Title: PF3D7_1409800, CUGBP Elav-like family member 2, putative, Plasmodium falciparum

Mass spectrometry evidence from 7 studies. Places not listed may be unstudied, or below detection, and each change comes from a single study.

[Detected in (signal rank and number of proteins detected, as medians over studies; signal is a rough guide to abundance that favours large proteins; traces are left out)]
  gametocytes; rank 170 of 4300 (1 study)
  cultured cells; rank 290 of 3800 (2 studies, 68 to 500)
  asexual blood stage (Plasmodium falciparum with Homo sapiens); rank 590 of 5900 (1 study)
  stage V gametocytes; rank 500 of 2300 (1 study)
  cultured cells (Plasmodium falciparum with Homo sapiens); rank 1000 of 2500 (1 study)

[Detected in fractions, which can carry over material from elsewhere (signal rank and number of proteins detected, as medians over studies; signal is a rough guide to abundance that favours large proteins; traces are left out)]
  gametocytes, 45-60% sucrose fraction; rank 250 of 1700 (1 study)
  gametocytes, 35-45% sucrose fraction; rank 300 of 1700 (1 study)
  gametocytes, 25-35% sucrose fraction; rank 360 of 1600 (1 study)

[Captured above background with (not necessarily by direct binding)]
  Md1-TurboID with biotin vs untagged wild type — streptavidin pull-downs from Plasmodium falciparum NF54 gametocytes — 2.1x (n=3)